acd-2, Acyl-CoA dehydrogenase in Neurospora crassa

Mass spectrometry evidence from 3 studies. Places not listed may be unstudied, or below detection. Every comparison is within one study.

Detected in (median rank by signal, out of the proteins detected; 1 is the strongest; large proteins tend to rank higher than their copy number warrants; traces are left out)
  mycelium; #260 of 3600 (1 study)
  conidia; #320 of 3600 (1 study)
  cultured cells; #1200 of 3200 (2 studies, 950 to 1400)